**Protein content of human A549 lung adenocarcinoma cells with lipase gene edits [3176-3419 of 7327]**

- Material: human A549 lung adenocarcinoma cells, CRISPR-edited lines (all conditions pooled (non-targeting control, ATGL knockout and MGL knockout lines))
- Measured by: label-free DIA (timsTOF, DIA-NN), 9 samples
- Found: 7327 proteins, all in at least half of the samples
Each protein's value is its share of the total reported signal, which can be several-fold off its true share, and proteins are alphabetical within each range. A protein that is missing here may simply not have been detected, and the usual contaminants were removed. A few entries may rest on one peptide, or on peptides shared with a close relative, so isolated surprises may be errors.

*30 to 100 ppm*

| gene | protein name |
| --- | --- |
| AAMP | Angio-associated migratory cell protein |
| ABCC4 | ATP-binding cassette sub-family C member 4 |
| ABHD10 | Palmitoyl-protein thioesterase ABHD10, mitochondrial |
| ACSL1 | Long-chain-fatty-acid--CoA ligase 1 |
| ACSL4 | Long-chain-fatty-acid--CoA ligase 4 |
| AKAP17A | A-kinase anchor protein 17A |
| AKAP8 | A-kinase anchor protein 8 |
| ALDH5A1 | Succinate-semialdehyde dehydrogenase, mitochondrial |
| AMFR | E3 ubiquitin-protein ligase AMFR |
| AMZ2 | Archaemetzincin-2 |
| ANAPC1 | Anaphase-promoting complex subunit 1 |
| ANKLE2 | Ankyrin repeat and LEM domain-containing protein 2 |
| ANKRD18B | Ankyrin repeat domain-containing protein 18B |
| ANO6 | Anoctamin-6 |
| ANXA8L1 | Annexin A8-like protein 1 |
| APIP | Methylthioribulose-1-phosphate dehydratase |
| ARHGEF10 | Rho guanine nucleotide exchange factor 10 |
| ARID1A | AT-rich interactive domain-containing protein 1A |
| ARID1B | AT-rich interactive domain-containing protein 1B |
| ARMC10 | Armadillo repeat-containing protein 10 |
| ARPP19 | cAMP-regulated phosphoprotein 19 |
| ATP6V1H | V-type proton ATPase subunit H |
| ATPAF1 | ATP synthase mitochondrial F1 complex assembly factor 1 |
| ATXN3 | Ataxin-3 |
| ATXN7L3B | Ataxin-7-like protein 3B |
| AUH | Methylglutaconyl-CoA hydratase, mitochondrial |
| AURKB | Aurora kinase B |
| BAG1 | BAG family molecular chaperone regulator 1 |
| BHMT | Betaine--homocysteine S-methyltransferase 1 |
| BIRC6 | Dual E2 ubiquitin-conjugating enzyme/E3 ubiquitin-protein ligase BIRC6 |
| BOD1L1 | Biorientation of chromosomes in cell division protein 1-like 1 |
| BOLA1 | BolA-like protein 1 |
| BORCS5 | BLOC-1-related complex subunit 5 |
| BRK1 | Protein BRICK1 |
| BST1 | ADP-ribosyl cyclase/cyclic ADP-ribose hydrolase 2 |
| C11orf68 | UPF0696 protein C11orf68 |
| C2orf49 | Ashwin |
| C9orf78 | Splicing factor C9orf78 |
| CAB39 | Calcium-binding protein 39 |
| CARS2 | Probable cysteine--tRNA ligase, mitochondrial |
| CAV2 | Caveolin-2 |
| CDCA7 | Cell division cycle-associated protein 7 |
| CENPB | Major centromere autoantigen B |
| CLASP1 | CLIP-associating protein 1 |
| CLCC1 | Chloride channel CLIC-like protein 1 |
| CLP1 | Polyribonucleotide 5'-hydroxyl-kinase Clp1 |
| COG6 | Conserved oligomeric Golgi complex subunit 6 |
| COMMD10 | COMM domain-containing protein 10 |
| CPNE2 | Copine-2 |
| CSTF1 | Cleavage stimulation factor subunit 1 |
| CTDP1 | RNA polymerase II subunit A C-terminal domain phosphatase |
| CTPS2 | CTP synthase 2 |
| CUSTOS | Protein CUSTOS |
| CUX1 | Homeobox protein cut-like 1 |
| DAPK1 | Death-associated protein kinase 1 |
| DDX31 | ATP-dependent DNA helicase DDX31 |
| DERPC | Decreased expression in renal and prostate cancer protein |
| DHRS7B | Dehydrogenase/reductase SDR family member 7B |
| DIP2B | Disco-interacting protein 2 homolog B |
| DOHH | Deoxyhypusine hydroxylase |
| DST | Dystonin |
| DYNLT1 | Dynein light chain Tctex-type 1 |
| EAPP | E2F-associated phosphoprotein |
| ELMO2 | Engulfment and cell motility protein 2 |
| EMC6 | ER membrane protein complex subunit 6 |
| EML2 | Echinoderm microtubule-associated protein-like 2 |
| EPN2 | Epsin-2 |
| EPS15 | Epidermal growth factor receptor substrate 15 |
| EPS8 | Epidermal growth factor receptor kinase substrate 8 |
| ERC1 | ELKS/Rab6-interacting/CAST family member 1 |
| ERI1 | 3'-5' exoribonuclease 1 |
| EXOC1 | Exocyst complex component 1 |
| EXOC3 | Exocyst complex component 3 |
| EXOSC5 | Exosome complex component RRP46 |
| FAM162A | Protein FAM162A |
| FAM177A1 | Protein FAM177A1 |
| FAM83H | Protein FAM83H |
| FBXO7 | F-box only protein 7 |
| FHIP2A | FHF complex subunit HOOK interacting protein 2A |
| FLNC | Filamin-C |
| FMNL1 | Formin-like protein 1 |
| FNTA | Protein farnesyltransferase/geranylgeranyltransferase type-1 subunit alpha |
| GABPA | GA-binding protein alpha chain |
| GEMIN6 | Gem-associated protein 6 |
| GET4 | Golgi to ER traffic protein 4 homolog |
| GLRX5 | Glutaredoxin-related protein 5, mitochondrial |
| GNG5 | Guanine nucleotide-binding protein G(I)/G(S)/G(O) subunit gamma-5 |
| HPS6 | BLOC-2 complex member HPS6 |
| IER3IP1 | Immediate early response 3-interacting protein 1 |
| IFT22 | Intraflagellar transport protein 22 homolog |
| INTS11 | Integrator complex subunit 11 |
| INTS13 | Integrator complex subunit 13 |
| IRS2 | Insulin receptor substrate 2 |
| ISCA1 | Iron-sulfur cluster assembly 1 homolog, mitochondrial |
| ISY1 | Pre-mRNA-splicing factor ISY1 homolog |
| KDM2A | Lysine-specific demethylase 2A |
| KIAA2013 | Uncharacterized protein KIAA2013 |
| KIF21A | Kinesin-like protein KIF21A |
| KNOP1 | Lysine-rich nucleolar protein 1 |
| LGMN | Legumain |
| LIMA1 | LIM domain and actin-binding protein 1 |
| LIMD1 | LIM domain-containing protein 1 |
| LMF2 | Lipase maturation factor 2 |
| LSS | Lanosterol synthase |
| MAD1L1 | Mitotic spindle assembly checkpoint protein MAD1 |
| MCFD2 | Multiple coagulation factor deficiency protein 2 |
| MED25 | Mediator of RNA polymerase II transcription subunit 25 |
| MET | Hepatocyte growth factor receptor |
| METTL13 | eEF1A lysine and N-terminal methyltransferase |
| MFGE8 | Lactadherin |
| MGAT1 | Alpha-1,3-mannosyl-glycoprotein 2-beta-N-acetylglucosaminyltransferase |
| MMAB | Corrinoid adenosyltransferase MMAB |
| MOCS2 | Molybdopterin synthase sulfur carrier subunit |
| MORN1 | MORN repeat-containing protein 1 |
| MPHOSPH6 | M-phase phosphoprotein 6 |
| MRM1 | rRNA methyltransferase 1, mitochondrial |
| MRPL18 | Large ribosomal subunit protein uL18m |
| MRPS18A | Large ribosomal subunit protein mL66 |
| MRPS21 | Small ribosomal subunit protein bS21m |
| MRPS9 | Small ribosomal subunit protein uS9m |
| MYH14 | Myosin-14 |
| MYL4 | Myosin light chain 4 |
| MYO5A | Unconventional myosin-Va |
| NAA20 | N-alpha-acetyltransferase 20 |
| NADK2 | NAD kinase 2, mitochondrial |
| NADSYN1 | Glutamine-dependent NAD(+) synthetase |
| NBAS | NBAS subunit of NRZ tethering complex |
| NCK1 | SH2/SH3 adapter protein NCK1 |
| NCOA3 | Nuclear receptor coactivator 3 |
| NDUFA7 | NADH dehydrogenase [ubiquinone] 1 alpha subcomplex subunit 7 |
| NDUFS6 | NADH dehydrogenase [ubiquinone] iron-sulfur protein 6, mitochondrial |
| NELFA | Negative elongation factor A |
| NIF3L1 | NIF3-like protein 1 |
| NME4 | Nucleoside diphosphate kinase, mitochondrial |
| NOC3L | Nucleolar complex protein 3 homolog |
| NOP9 | Nucleolar protein 9 |
| NOPCHAP1 | NOP protein chaperone 1 |
| NPC1 | NPC intracellular cholesterol transporter 1 |
| NTMT1 | N-terminal Xaa-Pro-Lys N-methyltransferase 1 |
| NUP42 | Nucleoporin NUP42 |
| OGFOD1 | Prolyl 3-hydroxylase OGFOD1 |
| OPA3 | Optic atrophy 3 protein |
| ORC1 | Origin recognition complex subunit 1 |
| PAAF1 | Proteasomal ATPase-associated factor 1 |
| PAM16 | Mitochondrial import inner membrane translocase subunit TIM16 |
| PARD6B | Partitioning defective 6 homolog beta |
| PCBD2 | Pterin-4-alpha-carbinolamine dehydratase 2 |
| PCF11 | Pre-mRNA cleavage complex 2 protein Pcf11 |
| PDE3A | cGMP-inhibited 3',5'-cyclic phosphodiesterase 3A |
| PHC2 | Polyhomeotic-like protein 2 |
| PIP4K2B | Phosphatidylinositol 5-phosphate 4-kinase type-2 beta |
| PLCB3 | 1-phosphatidylinositol 4,5-bisphosphate phosphodiesterase beta-3 |
| PLCD3 | 1-phosphatidylinositol 4,5-bisphosphate phosphodiesterase delta-3 |
| PLGRKT | Plasminogen receptor (KT) |
| PLIN2 | Perilipin-2 |
| PM20D2 | Xaa-Arg dipeptidase |
| PML | Protein PML |
| POLR2D | DNA-directed RNA polymerase II subunit RPB4 |
| POLR2F | DNA-directed RNA polymerases I, II, and III subunit RPABC2 |
| POLR2G | DNA-directed RNA polymerase II subunit RPB7 |
| POLR2H | DNA-directed RNA polymerases I, II, and III subunit RPABC3 |
| POLR3C | DNA-directed RNA polymerase III subunit RPC3 |
| PPAN | Suppressor of SWI4 1 homolog |
| PPIG | Peptidyl-prolyl cis-trans isomerase G |
| PPP4R2 | Serine/threonine-protein phosphatase 4 regulatory subunit 2 |
| PPWD1 | Peptidylprolyl isomerase domain and WD repeat-containing protein 1 |
| PRCC | Proline-rich protein PRCC |
| PRPSAP1 | Phosphoribosyl pyrophosphate synthase-associated protein 1 |
| PTBP2 | Polypyrimidine tract-binding protein 2 |
| PTPN12 | Tyrosine-protein phosphatase non-receptor type 12 |
| PTPN6 | Tyrosine-protein phosphatase non-receptor type 6 |
| PWP2 | Periodic tryptophan protein 2 homolog |
| RAB11FIP1 | Rab11 family-interacting protein 1 |
| RABEPK | Rab9 effector protein with kelch motifs |
| RABGGTA | Geranylgeranyl transferase type-2 subunit alpha |
| RANBP3 | Ran-binding protein 3 |
| RAP1GDS1 | Rap1 GTPase-GDP dissociation stimulator 1 |
| RBM42 | RNA-binding protein 42 |
| RECQL5 | ATP-dependent DNA helicase Q5 |
| RNF40 | E3 ubiquitin-protein ligase BRE1B |
| RNF7 | RING-box protein 2 |
| ROCK1 | Rho-associated protein kinase 1 |
| RPL22L1 | Ribosomal protein eL22-like |
| RPP40 | Ribonuclease P protein subunit p40 |
| RTL8C | Retrotransposon Gag-like protein 8C |
| SAP30BP | SAP30-binding protein |
| SBNO1 | Protein strawberry notch homolog 1 |
| SCML2 | Sex comb on midleg-like protein 2 |
| SCO2 | Protein SCO2 homolog, mitochondrial |
| SELENOH | Selenoprotein H |
| SENP3 | Sentrin-specific protease 3 |
| SHC1 | SHC-transforming protein 1 |
| SHKBP1 | SH3KBP1-binding protein 1 |
| SHPK | Sedoheptulokinase |
| SLC12A7 | Solute carrier family 12 member 7 |
| SLC39A11 | Zinc transporter ZIP11 |
| SMARCD1 | SWI/SNF-related matrix-associated actin-dependent regulator of chromatin subfamily D member 1 |
| SMYD5 | Protein-lysine N-trimethyltransferase SMYD5 |
| SNAP23 | Synaptosomal-associated protein 23 |
| SPAST | Spastin |
| STAT6 | Signal transducer and activator of transcription 6 |
| SULT2B1 | Sulfotransferase 2B1 |
| SUOX | Sulfite oxidase, mitochondrial |
| TCAF1 | TRPM8 channel-associated factor 1 |
| TCF12 | Transcription factor 12 |
| TGFB1I1 | Transforming growth factor beta-1-induced transcript 1 protein |
| THEM6 | Protein THEM6 |
| THG1L | Probable tRNA(His) guanylyltransferase |
| TIMM17B | Mitochondrial import inner membrane translocase subunit Tim17-B |
| TMEM41B | Transmembrane protein 41B |
| TMEM65 | Transmembrane protein 65 |
| TNS4 | Tensin-4 |
| TRADD | Tumor necrosis factor receptor type 1-associated DEATH domain protein |
| TRIM21 | E3 ubiquitin-protein ligase TRIM21 |
| TRMT1L | tRNA (guanine(27)-N(2))-dimethyltransferase |
| TTC27 | Tetratricopeptide repeat protein 27 |
| TTC4 | Tetratricopeptide repeat protein 4 |
| TYMS | Thymidylate synthase |
| UBE2A | Ubiquitin-conjugating enzyme E2 A |
| UBXN4 | UBX domain-containing protein 4 |
| UBXN7 | UBX domain-containing protein 7 |
| UQCRH | Cytochrome b-c1 complex subunit 6, mitochondrial |
| URB2 | Unhealthy ribosome biogenesis protein 2 homolog |
| USP24 | Ubiquitin carboxyl-terminal hydrolase 24 |
| USP3 | Ubiquitin carboxyl-terminal hydrolase 3 |
| UTP25 | U3 small nucleolar RNA-associated protein 25 homolog |
| VTI1B | Vesicle transport through interaction with t-SNAREs homolog 1B |
| WAC | WW domain-containing adapter protein with coiled-coil |
| WASH6P | WAS protein family homolog 6 |
| WDR48 | WD repeat-containing protein 48 |
| WDR55 | WD repeat-containing protein 55 |
| WDR70 | WD repeat-containing protein 70 |
| WTAP | Pre-mRNA-splicing regulator WTAP |
| XAB2 | Pre-mRNA-splicing factor SYF1 |
| XPNPEP3 | Xaa-Pro aminopeptidase 3 |
| XRCC4 | DNA repair protein XRCC4 |
| YARS2 | Tyrosine--tRNA ligase, mitochondrial |
| YBEY | Endoribonuclease YbeY |
| YIF1B | Protein YIF1B |
| YIPF6 | Protein YIPF6 |
| ZDHHC5 | Palmitoyltransferase ZDHHC5 |
| ZFYVE19 | Abscission/NoCut checkpoint regulator |
| ZNF593 | Zinc finger protein 593 |
| ZPR1 | Zinc finger protein ZPR1 |